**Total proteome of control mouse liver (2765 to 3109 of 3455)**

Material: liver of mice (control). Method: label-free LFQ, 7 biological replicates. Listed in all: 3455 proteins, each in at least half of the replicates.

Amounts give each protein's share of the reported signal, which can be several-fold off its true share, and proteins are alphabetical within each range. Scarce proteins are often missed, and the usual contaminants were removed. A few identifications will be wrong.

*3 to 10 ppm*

| gene | accession | protein name |
| --- | --- | --- |
| Abcb8 | Q9CXJ4 | Mitochondrial potassium channel ATP-binding subunit |
| Acot3/Acot5 | Q9QYR7 | Acyl-coenzyme A thioesterase 3 |
| Actl6a | Q9Z2N8 | Actin-like protein 6A |
| Afg3l1 | Q920A7 | Mitochondrial inner membrane m-AAA protease component AFG3L1 |
| Agt | P11859 | Angiotensinogen |
| Alpk2 | Q91ZB0 | Alpha-protein kinase 2 |
| Ankrd28 | Q505D1 | Serine/threonine-protein phosphatase 6 regulatory ankyrin repeat subunit A |
| Anp32e | P97822 | Acidic leucine-rich nuclear phosphoprotein 32 family member E |
| Ap3s1 | Q9DCR2 | AP-3 complex subunit sigma-1 |
| Arfgef1 | G3X9K3 | Brefeldin A-inhibited guanine nucleotide-exchange protein 1 |
| Arhgef1 | Q61210 | Rho guanine nucleotide exchange factor 1 |
| Arhgef7 | Q9ES28 | Rho guanine nucleotide exchange factor 7 |
| Arih1 | Q9Z1K5 | E3 ubiquitin-protein ligase ARIH1 |
| Arrb1 | Q8BWG8 | Beta-arrestin-1 |
| Atg16l1 | Q8C0J2 | Autophagy-related protein 16-1 |
| Atg5 | Q99J83 | Autophagy protein 5 |
| Atp6v0a1 | Q9Z1G4 | V-type proton ATPase 116 kDa subunit a 1 |
| Atp6v1c1 | Q9Z1G3 | V-type proton ATPase subunit C 1 |
| Atp6v1f | Q9D1K2 | V-type proton ATPase subunit F |
| Baiap2l1 | Q9DBJ3 | BAR/IMD domain-containing adapter protein 2-like 1 |
| Bcs1l | Q9CZP5 | Mitochondrial chaperone BCS1 |
| Bin2 | D3Z6Q9 | Bridging integrator 2 |
| Birc6 | O88738 | Dual E2 ubiquitin-conjugating enzyme/E3 ubiquitin-protein ligase BIRC6 |
| Bnip1 | Q6QD59 | Vesicle transport protein SEC20 |
| Bri3bp | Q8BXV2 | BRI3-binding protein |
| Brk1 | Q91VR8 | Protein BRICK1 |
| Bud31 | Q6PGH1 | Protein BUD31 homolog |
| C1s1 | Q8CG14 | Complement C1s-1 subcomponent |
| C2cd2 | E9Q3C1 | C2 domain-containing protein 2 |
| C2cd2l | Q80X80 | Phospholipid transfer protein C2CD2L |
| Ca8 | P28651 | Carbonic anhydrase-related protein |
| Camk2d | Q6PHZ2 | Calcium/calmodulin-dependent protein kinase type II subunit delta |
| Cavin1 | O54724 | Caveolae-associated protein 1 |
| Ccdc168 | A0A571BEV2 | Coiled-coil domain containing 168 |
| Cd5l | Q9QWK4 | CD5 antigen-like |
| Cd9 | P40240 | CD9 antigen |
| Cdipt | Q8VDP6 | CDP-diacylglycerol--inositol 3-phosphatidyltransferase |
| Cdk1 | P11440 | Cyclin-dependent kinase 1 |
| Cdk5 | P49615 | Cyclin-dependent kinase 5 |
| Cdkn2aip | Q8BI72 | CDKN2A-interacting protein |
| Cenpv | Q9CXS4 | Centromere protein V |
| Cfp | P11680 | Properdin |
| Chmp2a | Q9DB34 | Charged multivesicular body protein 2a |
| Chmp5 | Q9D7S9 | Charged multivesicular body protein 5 |
| Ckap5 | A2AGT5 | Cytoskeleton-associated protein 5 |
| Clns1a | Q61189 | Methylosome subunit pICln |
| Cmc1 | Q9CPZ8 | COX assembly mitochondrial protein homolog |
| Cmpk2 | Q3U5Q7 | UMP-CMP kinase 2, mitochondrial |
| Cnot1 | Q6ZQ08 | CCR4-NOT transcription complex subunit 1 |
| Cnp | P16330 | 2',3'-cyclic-nucleotide 3'-phosphodiesterase |
| Col6a3 | O88493 | Type VI collagen alpha 3 subunit |
| Cox7a2l | Q99KD6 | Cytochrome c oxidase subunit 7A2-like, mitochondrial |
| Crocc2 | F6XLV1 | Ciliary rootlet coiled-coil protein 2 |
| Csnk1a1 | Q8BK63 | Casein kinase I isoform alpha |
| Csnk2a2 | O54833 | Casein kinase II subunit alpha' |
| Ctif | Q6PEE2 | CBP80/20-dependent translation initiation factor |
| Cwf19l1 | Q8CI33 | CWF19-like protein 1 |
| Cyp39a1 | Q9JKJ9 | 24-hydroxycholesterol 7-alpha-hydroxylase |
| Cyp4a12b | A2A974 | Cytochrome P450 4A12B |
| Cyrib | Q921M7 | CYFIP-related Rac1 interactor B |
| Dab2 | P98078 | Disabled homolog 2 |
| Ddx46 | Q569Z5 | Probable ATP-dependent RNA helicase DDX46 |
| Dguok | Q9QX60 | Deoxyguanosine kinase, mitochondrial |
| Dhrs7 | Q9CXR1 | Dehydrogenase/reductase SDR family member 7 |
| Dhx29 | Q6PGC1 | ATP-dependent RNA helicase DHX29 |
| Dop1b | Q3UHQ6 | Protein DOP1B |
| Dtd1 | Q9DD18 | D-aminoacyl-tRNA deacylase 1 |
| Dtd2 | Q8BHA3 | D-aminoacyl-tRNA deacylase 2 |
| Dtymk | P97930 | Thymidylate kinase |
| Dusp23 | Q6NT99 | Dual specificity protein phosphatase 23 |
| Dut | Q9CQ43 | Deoxyuridine 5'-triphosphate nucleotidohydrolase |
| Dync1li2 | Q6PDL0 | Cytoplasmic dynein 1 light intermediate chain 2 |
| Ecsit | Q9QZH6 | Evolutionarily conserved signaling intermediate in Toll pathway, mitochondrial |
| Eef1a2 | P62631 | Elongation factor 1-alpha 2 |
| Ei24 | Q61070 | Etoposide-induced protein 2.4 |
| Eif2d | Q61211 | Eukaryotic translation initiation factor 2D |
| Eif4g3 | Q80XI3 | Eukaryotic translation initiation factor 4 gamma 3 |
| Eny2 | Q9JIX0 | Transcription and mRNA export factor ENY2 |
| Esyt2 | Q3TZZ7 | Extended synaptotagmin-2 |
| Etfrf1 | Q91V16 | Electron transfer flavoprotein regulatory factor 1 |
| Eva1a | Q91WM6 | Protein eva-1 homolog A |
| Exoc8 | Q6PGF7 | Exocyst complex component 8 |
| Exosc4 | Q921I9 | Exosome complex component RRP41 |
| Ezr | P26040 | Ezrin |
| Fadd | Q61160 | FAS-associated death domain protein |
| Fam3c | Q91VU0 | Protein FAM3C |
| Fam98b | Q80VD1 | Protein FAM98B |
| Fmnl1 | Q9JL26 | Formin-like protein 1 |
| Fubp3 | A2AJ72 | Far upstream element (FUSE) binding protein 3 |
| Gadd45gip1 | Q9CR59 | Large ribosomal subunit protein mL64 |
| Galns | Q571E4 | N-acetylgalactosamine-6-sulfatase |
| Galnt2 | Q6PB93 | Polypeptide N-acetylgalactosaminyltransferase 2 |
| Gatd1 | Q8BFQ8 | Glutamine amidotransferase-like class 1 domain-containing protein 1 |
| Ghitm | Q91VC9 | Growth hormone-inducible transmembrane protein |
| Gigyf2 | Q6Y7W8 | GRB10-interacting GYF protein 2 |
| Glrx2 | Q923X4 | Glutaredoxin-2, mitochondrial |
| Glyr1 | Q922P9 | Cytokine-like nuclear factor N-PAC |
| Gm45808 | A0A1B0GSH8 | Predicted gene 45808 |
| Gmpr2 | Q99L27 | GMP reductase 2 |
| Gna13 | P27601 | Guanine nucleotide-binding protein subunit alpha-13 |
| Gnpda1 | O88958 | Glucosamine-6-phosphate deaminase 1 |
| Gns | Q8BFR4 | N-acetylglucosamine-6-sulfatase |
| Golga3 | P55937 | Golgin subfamily A member 3 |
| Gpat4/Gpat3 | Q8K2C8 | Glycerol-3-phosphate acyltransferase 4 |
| Gpld1 | O70362 | Phosphatidylinositol-glycan-specific phospholipase D |
| Gpr182 | P43142 | G-protein coupled receptor 182 |
| Grb14 | Q9JLM9 | Growth factor receptor-bound protein 14 |
| Gstm5 | P48774 | Glutathione S-transferase Mu 5 |
| Heatr1 | G3X9B1 | HEAT repeat-containing protein 1 |
| Hectd1 | Q69ZR2 | E3 ubiquitin-protein ligase HECTD1 |
| Hook3 | Q8BUK6 | Protein Hook homolog 3 |
| Htatsf1 | Q8BGC0 | 17S U2 SnRNP complex component HTATSF1 |
| Htra2 | Q9JIY5 | Serine protease HTRA2, mitochondrial |
| Htt | P42859 | Huntingtin |
| Ier3ip1 | Q9CR20 | Immediate early response 3-interacting protein 1 |
| Ifi204 | P0DOV2 | Interferon-activable protein 204 |
| Igf2r | Q07113 | Cation-independent mannose-6-phosphate receptor |
| Igkv10-96 | P01646 | Ig kappa chain V-V region HP 123E6 |
| Ik | Q9Z1M8 | Protein Red |
| Ikbkb | O88351 | Inhibitor of nuclear factor kappa-B kinase subunit beta |
| Inpp1 | P49442 | Inositol polyphosphate 1-phosphatase |
| Ints14 | Q8R3P6 | Integrator complex subunit 14 |
| Ipo9 | Q91YE6 | Importin-9 |
| Irak4 | Q8R4K2 | Interleukin-1 receptor-associated kinase 4 |
| Itgb3 | O54890 | Integrin beta-3 |
| Itsn1 | Q9Z0R4 | Intersectin-1 |
| Jagn1 | Q5XKN4 | Protein jagunal homolog 1 |
| Jak1 | P52332 | Tyrosine-protein kinase JAK1 |
| Kdm5a | Q3UXZ9 | Lysine-specific demethylase 5A |
| Lad1 | P57016 | Ladinin-1 |
| Lage3 | Q9CR70 | EKC/KEOPS complex subunit Lage3 |
| Lancl2 | Q9JJK2 | LanC-like protein 2 |
| Lcat | P16301 | Phosphatidylcholine-sterol acyltransferase |
| Lclat1 | Q3UN02 | Lysocardiolipin acyltransferase 1 |
| Ldhb | P16125 | L-lactate dehydrogenase B chain |
| Lgals8 | Q9JL15 | Galectin-8 |
| Lifr | P42703 | Leukemia inhibitory factor receptor |
| Lsm2 | O35900 | U6 snRNA-associated Sm-like protein LSm2 |
| Ltbp3 | Q61810 | Latent-transforming growth factor beta-binding protein 3 |
| Maoa | Q64133 | Amine oxidase [flavin-containing] A |
| Mbnl2 | Q8C181 | Muscleblind-like protein 2 |
| Mfn1 | Q811U4 | Mitofusin-1 |
| Mgat2 | Q921V5 | Alpha-1,6-mannosyl-glycoprotein 2-beta-N-acetylglucosaminyltransferase |
| Mgst3 | Q9CPU4 | Glutathione S-transferase 3, mitochondrial |
| Mib1 | Q80SY4 | E3 ubiquitin-protein ligase MIB1 |
| Mlxipl | Q99MZ3 | Carbohydrate-responsive element-binding protein |
| Mocs3 | A2BDX3 | Adenylyltransferase and sulfurtransferase MOCS3 |
| Mrpl11 | Q9CQF0 | Large ribosomal subunit protein uL11m |
| Mrpl14 | Q9D1I6 | Large ribosomal subunit protein uL14m |
| Mrpl16 | Q99N93 | Large ribosomal subunit protein uL16m |
| Mrpl18 | Q9CQL5 | Large ribosomal subunit protein uL18m |
| Mrpl38 | Q8K2M0 | Large ribosomal subunit protein mL38 |
| Mrpl4 | Q9DCU6 | Large ribosomal subunit protein uL4m |
| Mrpl47 | Q8K2Y7 | Large ribosomal subunit protein uL29m |
| Mrpl48 | Q8JZS9 | Large ribosomal subunit protein mL48 |
| Mrpl50 | Q8VDT9 | Large ribosomal subunit protein mL50 |
| Mrps17 | Q9CQE3 | Small ribosomal subunit protein uS17m |
| Mrps21 | P58059 | Small ribosomal subunit protein bS21m |
| Mrps9 | Q9D7N3 | Small ribosomal subunit protein uS9m |
| Mtch1 | Q791T5 | Mitochondrial carrier homolog 1 |
| Mtres1 | Q9CQF4 | Mitochondrial transcription rescue factor 1 |
| Myo1d | Q5SYD0 | Unconventional myosin-Id |
| Napg | Q9CWZ7 | Gamma-soluble NSF attachment protein |
| Nars2 | Q8BGV0 | Asparaginyl-tRNA synthetase |
| Nasp | Q99MD9 | Nuclear autoantigenic sperm protein |
| Nek7/Nek6 | Q9ES74 | Serine/threonine-protein kinase Nek7 |
| Ngly1 | Q9JI78 | Peptide-N(4)-(N-acetyl-beta-glucosaminyl)asparagine amidase |
| Nherf2 | Q9JHL1 | Na(+)/H(+) exchange regulatory cofactor NHE-RF2 |
| Nhlrc3 | Q8CCH2 | NHL repeat-containing protein 3 |
| Nisch | Q80TM9 | Nischarin |
| Nlrx1 | Q3TL44 | NLR family member X1 |
| Npc1 | O35604 | NPC intracellular cholesterol transporter 1 |
| Nufip2 | Q5F2E7 | FMR1-interacting protein NUFIP2 |
| Nup205 | B9EJ54 | Nucleoporin 205 |
| Nup93 | Q8BJ71 | Nuclear pore complex protein Nup93 |
| Optn | Q8K3K8 | Optineurin |
| Osbpl8 | B9EJ86 | Oxysterol-binding protein-related protein 8 |
| Osbpl9 | A2A8Z1 | Oxysterol-binding protein-related protein 9 |
| Otud6b | Q8K2H2 | Deubiquitinase OTUD6B |
| Otulin | Q3UCV8 | Ubiquitin thioesterase otulin |
| Oxa1l | Q8BGA9 | Mitochondrial inner membrane protein OXA1L |
| Pcna | P17918 | Proliferating cell nuclear antigen |
| Pde2a | Q922S4 | cGMP-dependent 3',5'-cyclic phosphodiesterase |
| Pdk2 | Q9JK42 | [Pyruvate dehydrogenase (acetyl-transferring)] kinase isozyme 2, mitochondrial |
| Pdp2 | Q504M2 | [Pyruvate dehydrogenase [acetyl-transferring]]-phosphatase 2, mitochondrial |
| Pef1 | Q8BFY6 | Peflin |
| Pfdn5 | Q9WU28 | Prefoldin subunit 5 |
| Phkb | Q7TSH2 | Phosphorylase b kinase regulatory subunit beta |
| Pi4ka | E9Q3L2 | Phosphatidylinositol 4-kinase alpha |
| Pick1 | Q62083 | PRKCA-binding protein |
| Pik3r4 | Q8VD65 | Phosphoinositide 3-kinase regulatory subunit 4 |
| Pla2g15 | Q8VEB4 | Lysosomal phospholipase A and acyltransferase |
| Plpp3 | Q99JY8 | Phospholipid phosphatase 3 |
| Plrg1 | Q922V4 | Pleiotropic regulator 1 |
| Pnkp | Q9JLV6 | Bifunctional polynucleotide phosphatase/kinase |
| Pnpla8 | Q8K1N1 | Calcium-independent phospholipase A2-gamma |
| Ppip5k2/Ppip5k1 | Q6ZQB6 | Inositol hexakisphosphate and diphosphoinositol-pentakisphosphate kinase 2 |
| Ppp1r12a | Q9DBR7 | Protein phosphatase 1 regulatory subunit 12A |
| Ppp2r5a | Q6PD03 | Serine/threonine-protein phosphatase 2A 56 kDa regulatory subunit alpha isoform |
| Prg4 | Q9JM99 | Proteoglycan 4 |
| Prkag1 | O54950 | 5'-AMP-activated protein kinase subunit gamma-1 |
| Prrc2a | Q7TSC1 | Protein PRRC2A |
| Prune1 | Q8BIW1 | Exopolyphosphatase PRUNE1 |
| Psmd10 | Q9Z2X2 | 26S proteasome non-ATPase regulatory subunit 10 |
| Psme4 | Q5SSW2 | Proteasome activator complex subunit 4 |
| Ptcd2 | Q8R3K3 | Pentatricopeptide repeat-containing protein 2, mitochondrial |
| Ptpa | P58389 | Serine/threonine-protein phosphatase 2A activator |
| Qki | Q9QYS9 | KH domain-containing RNA-binding protein QKI |
| Rae1 | Q8C570 | mRNA export factor |
| Ranbp3 | Q9CT10 | Ran-binding protein 3 |
| Rbm15 | Q0VBL3 | RNA-binding protein 15 |
| Rcn1 | Q05186 | Reticulocalbin-1 |
| Rdh10 | Q8VCH7 | Retinol dehydrogenase 10 |
| Rdh14 | Q9ERI6 | Retinol dehydrogenase 14 |
| Recql5 | Q8VID5 | ATP-dependent DNA helicase Q5 |
| Reep3 | Q99KK1 | Receptor expression-enhancing protein 3 |
| Rilp | Q5ND29 | Rab-interacting lysosomal protein |
| Ripk1 | Q60855 | Receptor-interacting serine/threonine-protein kinase 1 |
| Rnps1 | Q99M28 | RNA-binding protein with serine-rich domain 1 |
| Romo1 | P60603 | Reactive oxygen species modulator 1 |
| Rras2 | P62071 | Ras-related protein R-Ras2 |
| Rsl1d1 | Q8BVY0 | Ribosomal L1 domain-containing protein 1 |
| Rufy1 | Q8BIJ7 | RUN and FYVE domain-containing protein 1 |
| S100a6 | P14069 | Protein S100-A6 |
| Sap18 | O55128 | Histone deacetylase complex subunit SAP18 |
| Sat2 | Q6P8J2 | Thialysine N-epsilon-acetyltransferase |
| Scfd2 | Q8BTY8 | Sec1 family domain-containing protein 2 |
| Sdf2 | Q9DCT5 | Stromal cell-derived factor 2 |
| Sdhaf2 | Q8C6I2 | Succinate dehydrogenase assembly factor 2, mitochondrial |
| Serpinf2 | Q61247 | Alpha-2-antiplasmin |
| Setd3 | Q91WC0 | Actin-histidine N-methyltransferase |
| Sgpp1 | Q9JI99 | Sphingosine-1-phosphate phosphatase 1 |
| Sh3glb1 | Q9JK48 | Endophilin-B1 |
| Shfl | Q8CAK3 | Shiftless antiviral inhibitor of ribosomal frameshifting protein homolog |
| Sirt2 | Q8VDQ8 | NAD-dependent protein deacetylase sirtuin-2 |
| Slc12a7 | Q9WVL3 | Solute carrier family 12 member 7 |
| Slc16a10 | Q3U9N9 | Monocarboxylate transporter 10 |
| Slc25a16 | Q8C0K5 | Solute carrier family 25 member 16 |
| Slc25a25 | A2ASZ8 | Mitochondrial adenyl nucleotide antiporter SLC25A25 |
| Slc25a51 | Q5HZI9 | Mitochondrial nicotinamide adenine dinucleotide transporter SLC25A51 |
| Slc3a2 | P10852 | Amino acid transporter heavy chain SLC3A2 |
| Slc7a2 | P18581 | Cationic amino acid transporter 2 |
| Slk | O54988 | STE20-like serine/threonine-protein kinase |
| Smc3 | Q9CW03 | Structural maintenance of chromosomes protein 3 |
| Smpd2 | O70572 | Sphingomyelin phosphodiesterase 2 |
| Smpdl3a | P70158 | Cyclic GMP-AMP phosphodiesterase SMPDL3A |
| Snapin | Q9Z266 | SNARE-associated protein Snapin |
| Snca | O55042 | Alpha-synuclein |
| Snx4 | Q91YJ2 | Sorting nexin-4 |
| Spryd7 | Q3TFQ1 | SPRY domain-containing protein 7 |
| Sqle | P52019 | Squalene monooxygenase |
| Srxn1 | Q9D975 | Sulfiredoxin-1 |
| St6gal1 | Q64685 | Beta-galactoside alpha-2,6-sialyltransferase 1 |
| Stam2/Stam | O88811 | Signal transducing adapter molecule 2 |
| Stard4 | Q99JV5 | StAR-related lipid transfer protein 4 |
| Stub1 | Q9WUD1 | E3 ubiquitin-protein ligase CHIP |
| Stx18 | Q8VDS8 | Syntaxin-18 |
| Stx8 | O88983 | Syntaxin-8 |
| Stxbp2 | Q64324 | Syntaxin-binding protein 2 |
| Stxbp3 | Q60770 | Syntaxin-binding protein 3 |
| Sugct | Q7TNE1 | Succinyl-CoA:glutarate CoA-transferase |
| Supv3l1 | Q80YD1 | ATP-dependent RNA helicase SUPV3L1, mitochondrial |
| Syne2 | Q6ZWQ0 | Nesprin-2 |
| Tacc2 | Q9JJG0 | Transforming acidic coiled-coil-containing protein 2 |
| Tap1 | P21958 | Antigen peptide transporter 1 |
| Tars2 | Q3UQ84 | Threonine--tRNA ligase, mitochondrial |
| Tbc1d8b | A3KGB4 | TBC1 domain family member 8B |
| Tcea3 | P23881 | Transcription elongation factor A protein 3 |
| Tcerg1 | Q8CGF7 | Transcription elongation regulator 1 |
| Tcf25 | Q8R3L2 | Ribosome quality control complex subunit TCF25 |
| Tefm | Q5SSK3 | Transcription elongation factor, mitochondrial |
| Thumpd1 | Q99J36 | THUMP domain-containing protein 1 |
| Tifa | Q793I8 | TRAF-interacting protein with FHA domain-containing protein A |
| Tlcd4 | Q8CGF5 | TLC domain-containing protein 4 |
| Tmx3 | Q8BXZ1 | Protein disulfide-isomerase TMX3 |
| Tor1a | Q9ER39 | Torsin-1A |
| Tpm2 | P58774 | Tropomyosin beta chain |
| Tprkb | Q8QZZ7 | EKC/KEOPS complex subunit Tprkb |
| Trappc3 | O55013 | Trafficking protein particle complex subunit 3 |
| Trim14 | Q8BVW3 | Tripartite motif-containing protein 14 |
| Tspan9 | Q8BJU2 | Tetraspanin-9 |
| Ttc1 | Q91Z38 | Tetratricopeptide repeat protein 1 |
| Tubb1 | A2AQ07 | Tubulin beta-1 chain |
| Tyms | P07607 | Thymidylate synthase |
| Tysnd1 | Q9DBA6 | Peroxisomal leader peptide-processing protease |
| Ubfd1 | Q78JW9 | Ubiquitin domain-containing protein UBFD1 |
| Ubqln4 | Q99NB8 | Ubiquilin-4 |
| Use1 | Q9CQ56 | Vesicle transport protein USE1 |
| Usp7 | Q6A4J8 | Ubiquitin carboxyl-terminal hydrolase 7 |
| Vasp | P70460 | Vasodilator-stimulated phosphoprotein |
| Vps28 | Q9D1C8 | Vacuolar protein sorting-associated protein 28 homolog |
| Vta1 | Q9CR26 | Vacuolar protein sorting-associated protein VTA1 homolog |
| Wasl | Q91YD9 | Actin nucleation-promoting factor WASL |
| Wdr11 | Q8K1X1 | WD repeat-containing protein 11 |
| Wdr33 | Q8K4P0 | pre-mRNA 3' end processing protein WDR33 |
| Wdr7 | Q920I9 | WD repeat-containing protein 7 |
| Wipi2 | Q80W47 | WD repeat domain phosphoinositide-interacting protein 2 |
| Yap1 | P46938 | Transcriptional coactivator YAP1 |
| Zc3h11a | Q6NZF1 | Zinc finger CCCH domain-containing protein 11A |
| Zfand2b | Q91X58 | AN1-type zinc finger protein 2B |
| Zfp616 | J3QN14 | Zinc finger protein 616 |
| Zfyve1 | Q810J8 | Zinc finger FYVE domain-containing protein 1 |
| Zpr1 | Q62384 | Zinc finger protein ZPR1 |

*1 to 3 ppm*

| gene | accession | description |
| --- | --- | --- |
| Abcc3 | B2RX12 | ATP-binding cassette sub-family C member 3 |
| Acad12 | D3Z7X0 | Acyl-Coenzyme A dehydrogenase family, member 12 |
| Acot9/Acot10 | Q9R0X4 | Acyl-coenzyme A thioesterase 9, mitochondrial |
| B4galt5 | Q9JMK0 | Beta-1,4-galactosyltransferase 5 |
| Baiap2 | Q8BKX1 | BAR/IMD domain-containing adapter protein 2 |
| Cherp | Q8CGZ0 | Calcium homeostasis endoplasmic reticulum protein |
| Col18a1 | P39061 | Collagen alpha-1(XVIII) chain |
| Elp2 | Q91WG4 | Elongator complex protein 2 |
| Fcsk | Q7TMC8 | L-fucose kinase |
| Gtpbp1 | O08582 | GTP-binding protein 1 |
| Hcls1 | P49710 | Hematopoietic lineage cell-specific protein |
| Hnf4a | P49698 | Hepatocyte nuclear factor 4-alpha |
| Jpt2 | Q6PGH2 | Jupiter microtubule associated homolog 2 |
| Ltn1 | Q6A009 | E3 ubiquitin-protein ligase listerin |
| Map7 | O88735 | Ensconsin |
| Mcu | Q3UMR5 | Calcium uniporter protein, mitochondrial |
| Mdn1 | J3QMC5 | Midasin |
| Mgat1 | P27808 | Alpha-1,3-mannosyl-glycoprotein 2-beta-N-acetylglucosaminyltransferase |
| Myo1e | E9Q634 | Unconventional myosin-Ie |
| Ndc1 | Q8VCB1 | Nucleoporin NDC1 |
| Nectin2 | P32507 | Nectin-2 |
| Nedd4l | Q8CFI0 | E3 ubiquitin-protein ligase NEDD4-like |
| Nubp2 | Q9R061 | Cytosolic Fe-S cluster assembly factor NUBP2 |
| Nucb2 | P81117 | Nucleobindin-2 |
| Nup214 | Q80U93 | Nuclear pore complex protein Nup214 |
| Osbpl11 | Q8CI95 | Oxysterol-binding protein-related protein 11 |
| Plvap | G3X924 | Plasmalemma vesicle associated protein |
| Prmt5 | Q8CIG8 | Protein arginine N-methyltransferase 5 |
| Prpsap2 | Q8R574 | Phosphoribosyl pyrophosphate synthase-associated protein 2 |
| Pspc1 | Q8R326 | Paraspeckle component 1 |
| Rab3gap1 | Q80UJ7 | Rab3 GTPase-activating protein catalytic subunit |
| Rab43 | Q8CG50 | Ras-related protein Rab-43 |
| Ranbp10 | Q6VN19 | Ran-binding protein 10 |
| Rbm17 | Q8JZX4 | Splicing factor 45 |
| Srsf11 | Q3UIX4 | Serine and arginine-rich splicing factor 11 |
| Stra6l | Q9DBN1 | Stimulated by retinoic acid gene 6 protein-like |
| Timm10b | Q9WV96 | Mitochondrial import inner membrane translocase subunit Tim10 B |
| Tm9sf1 | Q9DBU0 | Transmembrane 9 superfamily member 1 |
| Tstd3 | Q9D0B5 | Thiosulfate sulfurtransferase/rhodanese-like domain-containing protein 3 |
| Ube4b | Q9ES00 | Ubiquitin conjugation factor E4 B |
| Vps35l | Q8BWQ6 | VPS35 endosomal protein-sorting factor-like |
| Znrd2 | P56873 | Protein ZNRD2 |